Putative cell surface protein (BT_1488), Bacteroides thetaiotaomicron

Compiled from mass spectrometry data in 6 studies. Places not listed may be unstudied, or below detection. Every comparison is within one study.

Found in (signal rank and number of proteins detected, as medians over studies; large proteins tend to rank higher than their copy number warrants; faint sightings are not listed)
* cultured cells; #730 of 2000 (2 studies, 500 to 970)
* cultured cells (Bacteroides thetaiotaomicron with Agathobacter rectalis); #1400 of 2000 (1 study)

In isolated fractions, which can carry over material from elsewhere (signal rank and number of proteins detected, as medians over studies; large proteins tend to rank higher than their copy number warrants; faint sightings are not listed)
* cultured cells, outer membrane vesicles; #22 of 760 (1 study)
* cultured cells, membranes; #130 of 3200 (1 study)

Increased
* rokA deletion in ppGpp0 background vs ppGpp0 alone [whole cells of Bacteroides thetaiotaomicron VPI-5482]: 1.6-fold (n=6)

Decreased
* mucin vs glucose as sole carbon source [Bacteroides thetaiotaomicron VPI-5482 cultures in minimal medium]: quantified only in Glucose (n=3)
* soy protein vs glucose as sole carbon source [Bacteroides thetaiotaomicron VPI-5482 cultures in minimal medium]: quantified only in Glucose (n=3)
* yeast protein vs glucose as sole carbon source [Bacteroides thetaiotaomicron VPI-5482 cultures in minimal medium]: 3.4-fold (n=3)

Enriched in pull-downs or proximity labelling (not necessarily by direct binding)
* B12-ABP probe vs unlabeled vitamin B12, both clicked with biotin-azide [streptavidin enrichment from Bacteroides thetaiotaomicron cells grown in minimal medium]: quantified only in B12-ABP with biotin (n=4)